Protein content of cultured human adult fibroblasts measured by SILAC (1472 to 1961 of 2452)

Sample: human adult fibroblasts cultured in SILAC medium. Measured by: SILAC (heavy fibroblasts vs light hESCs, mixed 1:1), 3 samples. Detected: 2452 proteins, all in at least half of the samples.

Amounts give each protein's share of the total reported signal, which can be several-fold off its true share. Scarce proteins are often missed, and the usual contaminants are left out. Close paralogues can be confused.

1472. UQCRFS1/UQCRFS1P1 [P47985] [23 ppm]
1473. ANXA7 [P20073] [23 ppm]
1474. NUDT5 [Q9UKK9] [23 ppm]
1475. GOLIM4 [O00461] [23 ppm]
1476. FAM98A [Q8NCA5] [23 ppm]
1477. ERLEC1 [Q96DZ1] [23 ppm]
1478. PELP1 [Q8IZL8] [23 ppm]
1479. RPF2 [Q9H7B2] [23 ppm]
1480. RAB32 [Q13637] [23 ppm]
1481. PTBP2 [Q9UKA9] [23 ppm]
1482. SNTB2 [Q13425] [23 ppm]
1483. CMAS [Q8NFW8] [23 ppm]
1484. CARS2 [Q9HA77] [23 ppm]
1485. TES [Q9UGI8] [23 ppm]
1486. OSTF1 [Q92882] [23 ppm]
1487. PSMA3 [P25788] [23 ppm]
1488. RPL36AL [Q969Q0] [23 ppm]
1489. MMGT1 [Q8N4V1] [23 ppm]
1490. RHOG [P84095] [23 ppm]
1491. XPO5 [Q9HAV4] [23 ppm]
1492. UBXN4 [Q92575] [23 ppm]
1493. LRRC47 [Q8N1G4] [23 ppm]
1494. HIP1 [O00291] [22 ppm]
1495. GREM1 [O60565] [22 ppm]
1496. ACTR1B [P42025] [22 ppm]
1497. APEH [P13798] [22 ppm]
1498. CSNK2B [P67870] [22 ppm]
1499. AASS [Q9UDR5] [22 ppm]
1500. UBA3 [Q8TBC4] [22 ppm]
1501. PON2 [Q15165] [22 ppm]
1502. RAP2B/RAP2A [P61225] [22 ppm]
1503. SRSF4 [Q08170] [22 ppm]
1504. PACSIN2 [Q9UNF0] [22 ppm]
1505. GET3 [O43681] [21 ppm]
1506. YIPF3 [Q9GZM5] [21 ppm]
1507. DNAJC10 [Q8IXB1] [21 ppm]
1508. MTX2 [O75431] [21 ppm]
1509. STX7 [O15400] [21 ppm]
1510. YTHDF3 [Q7Z739] [21 ppm]
1511. UBE2K [P61086] [21 ppm]
1512. NPC2 [P61916] [21 ppm]
1513. APLP2 [Q06481] [21 ppm]
1514. PYGL [P06737] [21 ppm]
1515. SUGT1 [Q9Y2Z0] [21 ppm]
1516. COX6B1 [P14854] [21 ppm]
1517. FHL1 [Q13642] [21 ppm]
1518. PIN1 [Q13526] [21 ppm]
1519. SUPT5H [O00267] [21 ppm]
1520. NT5DC2 [Q9H857] [21 ppm]
1521. DHX29 [Q7Z478] [21 ppm]
1522. DYNLT1 [P63172] [21 ppm]
1523. DHCR7 [Q9UBM7] [21 ppm]
1524. PTCD3 [Q96EY7] [21 ppm]
1525. CISD2 [Q8N5K1] [21 ppm]
1526. BTF3L4 [Q96K17] [21 ppm]
1527. PAK2 [Q13177] [21 ppm]
1528. KANK2 [Q63ZY3] [20 ppm]
1529. ATP6V1E1 [P36543] [20 ppm]
1530. SH3GL1 [Q99961] [20 ppm]
1531. SDHB [P21912] [20 ppm]
1532. PTBP3 [O95758] [20 ppm]
1533. PPA2 [Q9H2U2] [20 ppm]
1534. RAD21 [O60216] [20 ppm]
1535. CAP2 [P40123] [20 ppm]
1536. CNPY2 [Q9Y2B0] [20 ppm]
1537. PGLS [O95336] [20 ppm]
1538. PTPA [Q15257] [20 ppm]
1539. RETSAT [Q6NUM9] [20 ppm]
1540. ACOX1 [Q15067] [20 ppm]
1541. WDR18 [Q9BV38] [20 ppm]
1542. VASN [Q6EMK4] [20 ppm]
1543. EIF2B1 [Q14232] [20 ppm]
1544. MFN2 [O95140] [20 ppm]
1545. SCRIB [Q14160] [20 ppm]
1546. HMGA1 [P17096] [20 ppm]
1547. TMX4 [Q9H1E5] [20 ppm]
1548. EIF3J [O75822] [20 ppm]
1549. ROCK2 [O75116] [20 ppm]
1550. FDFT1 [P37268] [20 ppm]
1551. RNPEP [Q9H4A4] [20 ppm]
1552. NUP153 [P49790] [20 ppm]
1553. HSPB7 [Q9UBY9] [20 ppm]
1554. GJA1 [P17302] [20 ppm]
1555. NDUFS2 [O75306] [20 ppm]
1556. HEXA [P06865] [20 ppm]
1557. TSFM [P43897] [20 ppm]
1558. EEF1E1 [O43324] [20 ppm]
1559. TAX1BP3 [O14907] [20 ppm]
1560. SCAMP3 [O14828] [20 ppm]
1561. TIMP3 [P35625] [20 ppm]
1562. MRPS35 [P82673] [20 ppm]
1563. MTA2 [O94776] [20 ppm]
1564. TIAL1 [Q01085] [19 ppm]
1565. NDRG1 [Q92597] [19 ppm]
1566. MTAP [Q13126] [19 ppm]
1567. P3H4 [Q92791] [19 ppm]
1568. CARHSP1 [Q9Y2V2] [19 ppm]
1569. SNW1 [Q13573] [19 ppm]
1570. NSUN2 [Q08J23] [19 ppm]
1571. VBP1 [P61758] [19 ppm]
1572. LAMB1 [P07942] [19 ppm]
1573. RPS27L [Q71UM5] [19 ppm]
1574. CSNK1A1 [P48729] [19 ppm]
1575. CARM1 [Q86X55] [19 ppm]
1576. AKR1A1 [P14550] [19 ppm]
1577. SBDS [Q9Y3A5] [19 ppm]
1578. IQGAP2 [Q13576] [19 ppm]
1579. HMGCL [P35914] [19 ppm]
1580. ADSL [P30566] [19 ppm]
1581. SLC4A4 [Q9Y6R1] [19 ppm]
1582. NAA10 [P41227] [19 ppm]
1583. SEPTIN10 [Q9P0V9] [19 ppm]
1584. RBM8A [Q9Y5S9] [19 ppm]
1585. TNKS1BP1 [Q9C0C2] [19 ppm]
1586. WDR43 [Q15061] [19 ppm]
1587. HERC4 [Q5GLZ8] [19 ppm]
1588. TIMM23/TIMM23B [O14925] [19 ppm]
1589. SLC7A1 [P30825] [19 ppm]
1590. PHPT1 [Q9NRX4] [19 ppm]
1591. LDLR [P01130] [19 ppm]
1592. GNB4 [Q9HAV0] [18 ppm]
1593. NUFIP2 [Q7Z417] [18 ppm]
1594. SMARCA4 [P51532] [18 ppm]
1595. UBA6 [A0AVT1] [18 ppm]
1596. FAM177A1 [Q8N128] [18 ppm]
1597. SNRPF [P62306] [18 ppm]
1598. HMGCS1 [Q01581] [18 ppm]
1599. UBTF [P17480] [18 ppm]
1600. F3 [P13726] [18 ppm]
1601. ELMOD2 [Q8IZ81] [18 ppm]
1602. MICU2 [Q8IYU8] [18 ppm]
1603. PAFAH1B1 [P43034] [18 ppm]
1604. STK26 [Q9P289] [18 ppm]
1605. SF3B5 [Q9BWJ5] [18 ppm]
1606. PTMS [P20962] [18 ppm]
1607. ARMT1 [Q9H993] [18 ppm]
1608. PDCD6 [O75340] [18 ppm]
1609. BST1 [Q10588] [18 ppm]
1610. XPNPEP1 [Q9NQW7] [18 ppm]
1611. TIA1 [P31483] [18 ppm]
1612. MRPL3 [P09001] [18 ppm]
1613. PML [P29590] [18 ppm]
1614. HIGD2A [Q9BW72] [18 ppm]
1615. GALNT1 [Q10472] [18 ppm]
1616. PMPCB [O75439] [18 ppm]
1617. OGT [O15294] [18 ppm]
1618. ERAP1 [Q9NZ08] [18 ppm]
1619. EDIL3 [O43854] [18 ppm]
1620. ALDOC [P09972] [18 ppm]
1621. SFXN1 [Q9H9B4] [18 ppm]
1622. LTA4H [P09960] [18 ppm]
1623. ND5 [D7P652] [18 ppm]
1624. NEXN [Q0ZGT2] [18 ppm]
1625. SMARCB1 [Q12824] [18 ppm]
1626. VTA1 [Q9NP79] [17 ppm]
1627. GFM1 [Q96RP9] [17 ppm]
1628. IVD [P26440] [17 ppm]
1629. GTPBP4 [Q9BZE4] [17 ppm]
1630. ACAD9 [Q9H845] [17 ppm]
1631. DDAH2 [O95865] [17 ppm]
1632. AK4 [P27144] [17 ppm]
1633. ABHD12 [Q8N2K0] [17 ppm]
1634. SEL1L [Q9UBV2] [17 ppm]
1635. DHRS7 [Q9Y394] [17 ppm]
1636. ACAT2 [Q9BWD1] [17 ppm]
1637. ATP5F1D [P30049] [17 ppm]
1638. SRI [P30626] [17 ppm]
1639. CACNA2D1 [P54289] [17 ppm]
1640. HUWE1 [Q7Z6Z7] [17 ppm]
1641. ELOB [Q15370] [17 ppm]
1642. ALG5 [Q9Y673] [17 ppm]
1643. CLPB [Q9H078] [17 ppm]
1644. TJP2 [Q9UDY2] [17 ppm]
1645. MSH2 [P43246] [17 ppm]
1646. FIP1L1 [Q6UN15] [17 ppm]
1647. CASP3 [P42574] [17 ppm]
1648. ACADM [P11310] [17 ppm]
1649. KNS2 [Q7RTQ9] [17 ppm]
1650. STING1 [Q86WV6] [17 ppm]
1651. HCFC1 [P51610] [17 ppm]
1652. OTUB1 [Q96FW1] [17 ppm]
1653. EXOSC7 [Q15024] [17 ppm]
1654. BCCIP [Q9P287] [17 ppm]
1655. TSG101 [Q99816] [17 ppm]
1656. CDK11B [P21127] [17 ppm]
1657. NOP2 [P46087] [17 ppm]
1658. AP2S1 [P53680] [17 ppm]
1659. EMC4 [Q5J8M3] [17 ppm]
1660. FTH1 [P02794] [17 ppm]
1661. MYO1E [Q12965] [16 ppm]
1662. ICMT [O60725] [16 ppm]
1663. NUCB1 [Q02818] [16 ppm]
1664. PLD3 [Q8IV08] [16 ppm]
1665. PLXNB2 [O15031] [16 ppm]
1666. NHP2 [Q9NX24] [16 ppm]
1667. TMEM147 [Q9BVK8] [16 ppm]
1668. PSMD6 [Q15008] [16 ppm]
1669. GNL3 [Q9BVP2] [16 ppm]
1670. STX8 [Q9UNK0] [16 ppm]
1671. NOL11 [Q9H8H0] [16 ppm]
1672. NCSTN [Q92542] [16 ppm]
1673. ASCC3 [Q8N3C0] [16 ppm]
1674. NUP54 [Q7Z3B4] [16 ppm]
1675. RAB3GAP1 [Q15042] [16 ppm]
1676. ATP6V1H [Q9UI12] [16 ppm]
1677. UFD1 [Q92890] [16 ppm]
1678. MBNL1 [Q9NR56] [16 ppm]
1679. CUL3 [Q13618] [16 ppm]
1680. ATL2 [Q8NHH9] [16 ppm]
1681. NUP88 [Q99567] [16 ppm]
1682. SRSF11 [Q05519] [16 ppm]
1683. ABHD10 [Q9NUJ1] [16 ppm]
1684. PFAS [O15067] [16 ppm]
1685. MXRA8 [Q9BRK3] [16 ppm]
1686. CNOT1 [A5YKK6] [16 ppm]
1687. SEC62 [Q99442] [16 ppm]
1688. RND3 [P61587] [16 ppm]
1689. LAMB2 [P55268] [16 ppm]
1690. PYCR2 [Q96C36] [16 ppm]
1691. SRSF7 [Q16629] [16 ppm]
1692. NUP37 [Q8NFH4] [15 ppm]
1693. DNAJB4 [Q9UDY4] [15 ppm]
1694. DDT/DDTL [P30046] [15 ppm]
1695. GPX4 [P36969] [15 ppm]
1696. DENR [O43583] [15 ppm]
1697. TOR1A [O14656] [15 ppm]
1698. MRPL19 [P49406] [15 ppm]
1699. DIMT1 [Q9UNQ2] [15 ppm]
1700. SLC39A14 [Q15043] [15 ppm]
1701. ZRANB2 [O95218] [15 ppm]
1702. TEX264 [Q9Y6I9] [15 ppm]
1703. ATXN10 [Q9UBB4] [15 ppm]
1704. AHSA1 [O95433] [15 ppm]
1705. ND1 [V9N787] [15 ppm]
1706. UCHL5 [Q9Y5K5] [15 ppm]
1707. L2HGDH [Q9H9P8] [15 ppm]
1708. TRAM1 [Q15629] [15 ppm]
1709. SUGP2 [Q8IX01] [15 ppm]
1710. VPS26A [O75436] [15 ppm]
1711. PDHA1 [P08559] [15 ppm]
1712. TCERG1 [O14776] [15 ppm]
1713. COPS2 [P61201] [15 ppm]
1714. RPA3 [P35244] [15 ppm]
1715. CYP2S1 [Q96SQ9] [15 ppm]
1716. SNAP23 [O00161] [15 ppm]
1717. PARP4 [Q9UKK3] [15 ppm]
1718. KDM1A [O60341] [15 ppm]
1719. FARSA [Q9Y285] [15 ppm]
1720. DDR2 [Q16832] [15 ppm]
1721. GNAQ [P50148] [15 ppm]
1722. NDUFB3 [O43676] [15 ppm]
1723. MRPL28 [Q13084] [15 ppm]
1724. COPS5 [Q92905] [15 ppm]
1725. IPO9 [Q96P70] [15 ppm]
1726. IWS1 [Q96ST2] [15 ppm]
1727. B3KNC3, cDNA FLJ14222 fis, clone NT2RP3003992, highly similar to Nucleolar complex protein 2 homolog [15 ppm]
1728. NCAPD2 [Q15021] [15 ppm]
1729. A0A1W2PNV4, Actin-related protein 2/3 complex subunit 1A [15 ppm]
1730. ATAD1 [Q8NBU5] [15 ppm]
1731. STK24 [Q9Y6E0] [14 ppm]
1732. MRPL46 [Q9H2W6] [14 ppm]
1733. LACTB [P83111] [14 ppm]
1734. PDXDC1 [Q6P996] [14 ppm]
1735. ACOT1/ACOT2 [Q86TX2] [14 ppm]
1736. SELENOF [O60613] [14 ppm]
1737. TRIP12 [Q14669] [14 ppm]
1738. CHTOP [Q9Y3Y2] [14 ppm]
1739. PDPR [Q8NCN5] [14 ppm]
1740. ARHGAP17 [Q68EM7] [14 ppm]
1741. NTMT1 [Q9BV86] [14 ppm]
1742. MRPS22 [P82650] [14 ppm]
1743. AP3B1 [O00203] [14 ppm]
1744. ERGIC3 [Q9Y282] [14 ppm]
1745. NUP43 [Q8NFH3] [14 ppm]
1746. MTMR6 [Q9Y217] [14 ppm]
1747. STAG2 [Q8N3U4] [14 ppm]
1748. WDR75 [Q8IWA0] [14 ppm]
1749. GNPAT [O15228] [14 ppm]
1750. PUM1 [Q14671] [14 ppm]
1751. GORASP2 [Q9H8Y8] [14 ppm]
1752. DDX52 [Q9Y2R4] [14 ppm]
1753. QKI [Q96PU8] [14 ppm]
1754. MOB1A/MOB1B [Q9H8S9] [14 ppm]
1755. NOL9 [Q5SY16] [14 ppm]
1756. YIF1B [Q5BJH7] [14 ppm]
1757. B7Z481, cDNA FLJ54018, highly similar to PDZ and LIM domain protein 5 [14 ppm]
1758. DDX47 [Q9H0S4] [14 ppm]
1759. MAGED2 [Q9UNF1] [14 ppm]
1760. COPG2 [Q9UBF2] [14 ppm]
1761. EXOSC10 [Q01780] [14 ppm]
1762. DHX36 [Q9H2U1] [14 ppm]
1763. ARFGEF1 [Q9Y6D6] [14 ppm]
1764. SPART [Q8N0X7] [14 ppm]
1765. RFC4 [P35249] [14 ppm]
1766. PSMF1 [Q92530] [13 ppm]
1767. COTL1 [Q14019] [13 ppm]
1768. LOXL2 [Q9Y4K0] [13 ppm]
1769. VSNL1 [P62760] [13 ppm]
1770. ELMO2 [Q96JJ3] [13 ppm]
1771. TCIRG1 [Q13488] [13 ppm]
1772. PFDN2 [Q9UHV9] [13 ppm]
1773. SLC12A4 [Q9UP95] [13 ppm]
1774. PAF1 [Q8N7H5] [13 ppm]
1775. RPL36A [P83881] [13 ppm]
1776. DBNL [Q9UJU6] [13 ppm]
1777. ME2 [P23368] [13 ppm]
1778. DHX30 [Q7L2E3] [13 ppm]
1779. LEMD3 [Q9Y2U8] [13 ppm]
1780. PIGK [Q92643] [13 ppm]
1781. AQR [O60306] [13 ppm]
1782. PYCR1 [P32322] [13 ppm]
1783. RDH11 [Q8TC12] [13 ppm]
1784. MFAP1 [P55081] [13 ppm]
1785. LAMA4 [Q16363] [13 ppm]
1786. SORT1 [Q99523] [13 ppm]
1787. EPS15L1 [Q9UBC2] [13 ppm]
1788. PFKM [P08237] [13 ppm]
1789. MRPL15 [Q9P015] [13 ppm]
1790. NDUFS7 [O75251] [13 ppm]
1791. PRCP [P42785] [13 ppm]
1792. ANKLE2 [Q86XL3] [13 ppm]
1793. HAT1 [O14929] [13 ppm]
1794. ADAM10 [O14672] [13 ppm]
1795. LAPTM4A [Q15012] [13 ppm]
1796. NUP188 [Q5SRE5] [13 ppm]
1797. MAP1S [Q66K74] [13 ppm]
1798. CRELD1 [Q96HD1] [13 ppm]
1799. WDR46 [O15213] [13 ppm]
1800. MRPS17 [Q9Y2R5] [13 ppm]
1801. MRPL16 [Q9NX20] [13 ppm]
1802. TMX2 [Q9Y320] [13 ppm]
1803. PIGT [Q969N2] [13 ppm]
1804. NUP107 [P57740] [13 ppm]
1805. ASAH1 [A0A1B0GUE3] [12 ppm]
1806. DCTD [P32321] [12 ppm]
1807. RBM28 [Q9NW13] [12 ppm]
1808. PDHX [O00330] [12 ppm]
1809. AKR7A2 [O43488] [12 ppm]
1810. BUD31 [P41223] [12 ppm]
1811. IDH3G [P51553] [12 ppm]
1812. NOP9 [Q86U38] [12 ppm]
1813. CPOX [P36551] [12 ppm]
1814. GNA13 [Q14344] [12 ppm]
1815. CFAP20 [Q9Y6A4] [12 ppm]
1816. NDUFB10 [O96000] [12 ppm]
1817. GNL2 [Q13823] [12 ppm]
1818. TMEM167A [Q8TBQ9] [12 ppm]
1819. RAB3GAP2 [Q9H2M9] [12 ppm]
1820. EXOSC8 [Q96B26] [12 ppm]
1821. DYNC1LI2 [O43237] [12 ppm]
1822. UTP15 [Q8TED0] [12 ppm]
1823. WDR36 [Q8NI36] [12 ppm]
1824. APOBEC3C [Q9NRW3] [12 ppm]
1825. TBC1D15 [Q8TC07] [12 ppm]
1826. UBE2D3/UBE2D2 [P61077] [12 ppm]
1827. CLASP1 [Q7Z460] [12 ppm]
1828. ACACA [Q13085] [12 ppm]
1829. CTCF [P49711] [12 ppm]
1830. SRP19 [P09132] [12 ppm]
1831. TM9SF1 [O15321] [12 ppm]
1832. CTSL [P07711] [12 ppm]
1833. DAP3 [P51398] [12 ppm]
1834. NUDCD1 [Q96RS6] [12 ppm]
1835. CYB5A [P00167] [12 ppm]
1836. ATXN2L [Q8WWM7] [12 ppm]
1837. POLDIP3 [Q9BY77] [12 ppm]
1838. RMDN1 [Q96DB5] [12 ppm]
1839. PLCB3 [Q01970] [12 ppm]
1840. HOOK3 [Q86VS8] [11 ppm]
1841. EIF2B3 [Q9NR50] [11 ppm]
1842. ZC3H15 [Q8WU90] [11 ppm]
1843. CRKL [P46109] [11 ppm]
1844. DERL1 [Q9BUN8] [11 ppm]
1845. ATP6V1C1 [P21283] [11 ppm]
1846. NOTCH2 [Q04721] [11 ppm]
1847. LAS1L [Q9Y4W2] [11 ppm]
1848. FDPS [P14324] [11 ppm]
1849. ERGIC2 [Q96RQ1] [11 ppm]
1850. KDELR1 [P24390] [11 ppm]
1851. SART1 [O43290] [11 ppm]
1852. CDH11 [P55287] [11 ppm]
1853. ACAN [P16112] [11 ppm]
1854. ITGA11 [Q9UKX5] [11 ppm]
1855. PPIC [P45877] [11 ppm]
1856. PAIP1 [Q9H074] [11 ppm]
1857. DDX27 [Q96GQ7] [11 ppm]
1858. LSS [P48449] [11 ppm]
1859. TRMT10C [Q7L0Y3] [11 ppm]
1860. ALG1 [Q9BT22] [11 ppm]
1861. CD9 [P21926] [11 ppm]
1862. GRPEL1 [Q9HAV7] [11 ppm]
1863. CHD1 [O14646] [11 ppm]
1864. SPECC1L [Q69YQ0] [11 ppm]
1865. PPIL1 [Q9Y3C6] [11 ppm]
1866. IQGAP3 [Q86VI3] [11 ppm]
1867. NDUFA11 [Q86Y39] [11 ppm]
1868. HLA-C [P10321] [11 ppm]
1869. TRIP6 [Q15654] [11 ppm]
1870. GFPT2 [O94808] [11 ppm]
1871. LSM4 [Q9Y4Z0] [11 ppm]
1872. DDX50 [Q9BQ39] [11 ppm]
1873. TEX10 [Q9NXF1] [11 ppm]
1874. TOR1B [O14657] [11 ppm]
1875. COPS7A [Q9UBW8] [11 ppm]
1876. CES1 [P23141] [11 ppm]
1877. PES1 [O00541] [11 ppm]
1878. SLC2A3 [P11169] [11 ppm]
1879. MRPL41 [Q8IXM3] [11 ppm]
1880. RPA2 [P15927] [11 ppm]
1881. XPO7 [Q9UIA9] [11 ppm]
1882. NDUFAF2 [Q8N183] [11 ppm]
1883. TMT1A [Q9H8H3] [11 ppm]
1884. NIPSNAP2 [O75323] [11 ppm]
1885. NXF1 [Q9UBU9] [10 ppm]
1886. HINT1 [P49773] [10 ppm]
1887. TCEA1 [P23193] [10 ppm]
1888. LPCAT3 [Q6P1A2] [10 ppm]
1889. NFASC [O94856] [10 ppm]
1890. PSMD5 [Q16401] [10 ppm]
1891. EXOSC9 [Q06265] [10 ppm]
1892. HDHD5 [Q9BXW7] [10 ppm]
1893. QSOX2 [Q6ZRP7] [10 ppm]
1894. PDP1 [Q9P0J1] [10 ppm]
1895. RDH14 [Q9HBH5] [10 ppm]
1896. BMS1 [Q14692] [10 ppm]
1897. STRN3 [Q13033] [10 ppm]
1898. SAR1B [Q9Y6B6] [10 ppm]
1899. SH3GLB1 [Q9Y371] [10 ppm]
1900. RAB35 [Q15286] [10 ppm]
1901. H6PD [O95479] [10 ppm]
1902. TXNDC17 [Q9BRA2] [10 ppm]
1903. SUMF2 [Q8NBJ7] [10 ppm]
1904. MRPL44 [Q9H9J2] [10 ppm]
1905. POLR2G [P62487] [10 ppm]
1906. ARFGAP2 [Q8N6H7] [10 ppm]
1907. IPO4 [Q8TEX9] [10 ppm]
1908. PPP1R8 [Q12972] [10 ppm]
1909. DLG1 [Q12959] [10 ppm]
1910. RUFY1 [Q96T51] [10 ppm]
1911. IGF2BP2 [Q9Y6M1] [10 ppm]
1912. RRAGA/RRAGB [Q7L523] [10 ppm]
1913. DBT [P11182] [10 ppm]
1914. LLGL1 [Q15334] [10 ppm]
1915. LIN28A [Q9H9Z2] [10 ppm]
1916. WDR82 [Q6UXN9] [10 ppm]
1917. DPY19L1 [Q2PZI1] [10 ppm]
1918. SUN1 [O94901] [10 ppm]
1919. PRKRA [O75569] [10 ppm]
1920. RIF1 [Q5UIP0] [10 ppm]
1921. EPS15 [P42566] [9.9 ppm]
1922. UBE2M [P61081] [9.9 ppm]
1923. TNC [P24821] [9.9 ppm]
1924. NFXL1 [Q6ZNB6] [9.9 ppm]
1925. ISLR [O14498] [9.8 ppm]
1926. VPS4B [O75351] [9.8 ppm]
1927. TFAM [Q00059] [9.8 ppm]
1928. TNPO3 [Q9Y5L0] [9.7 ppm]
1929. RAP1A [P62834] [9.7 ppm]
1930. EPS8L2 [Q9H6S3] [9.7 ppm]
1931. NDUFA13 [Q9P0J0] [9.7 ppm]
1932. NBAS [A2RRP1] [9.7 ppm]
1933. NOL10 [Q9BSC4] [9.7 ppm]
1934. TSR1 [Q2NL82] [9.7 ppm]
1935. YLPM1 [P49750] [9.7 ppm]
1936. SLC35A4 [L0R6Q1] [9.6 ppm]
1937. CUL1 [Q13616] [9.6 ppm]
1938. PTPN23 [Q9H3S7] [9.6 ppm]
1939. FAHD2A/FAHD2B [Q96GK7] [9.6 ppm]
1940. CAPN5 [O15484] [9.6 ppm]
1941. RRP1B [Q14684] [9.5 ppm]
1942. SEPHS1 [P49903] [9.5 ppm]
1943. LUC7L3 [O95232] [9.5 ppm]
1944. HSPB6 [O14558] [9.5 ppm]
1945. ND4 [Q4GG69] [9.4 ppm]
1946. QRICH1 [Q2TAL8] [9.4 ppm]
1947. AAK1 [Q2M2I8] [9.4 ppm]
1948. OCIAD2 [Q56VL3] [9.3 ppm]
1949. TUBG1/TUBG2 [P23258] [9.3 ppm]
1950. GMFB [P60983] [9.3 ppm]
1951. FDXR [P22570] [9.3 ppm]
1952. MME [P08473] [9.3 ppm]
1953. GOLGA5 [Q8TBA6] [9.3 ppm]
1954. MBOAT7 [Q96N66] [9.3 ppm]
1955. DPPA4 [Q7L190] [9.2 ppm]
1956. MRPL24 [Q96A35] [9.2 ppm]
1957. NECTIN2 [Q92692] [9.2 ppm]
1958. DNAJC7 [Q99615] [9.1 ppm]
1959. POLR2B [P30876] [9.1 ppm]
1960. PPAN [Q9NQ55] [9.1 ppm]
1961. MYO6 [Q9UM54] [9 ppm]